## Oryza sativa Non-specific lipid-transfer protein (LOC_Os11g02400)

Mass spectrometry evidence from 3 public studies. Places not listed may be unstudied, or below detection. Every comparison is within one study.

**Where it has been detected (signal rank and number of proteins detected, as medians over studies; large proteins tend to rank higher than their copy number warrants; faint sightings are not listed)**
  seedling; no. 150 of 4200 (1 study)
  shoot; no. 180 of 4300 (1 study)
  shoot (Oryza sativa with Rhizoctonia solani); no. 190 of 4300 (1 study)
  leaf (Oryza sativa with Magnaporthe oryzae); no. 400 of 2300 (1 study)

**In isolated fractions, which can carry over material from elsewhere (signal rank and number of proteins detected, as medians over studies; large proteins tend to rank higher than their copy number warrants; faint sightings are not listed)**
  shoot, extracellular vesicles; no. 150 of 3900 (1 study)
  shoot, extracellular vesicles (Oryza sativa with Rhizoctonia solani); no. 350 of 3300 (1 study)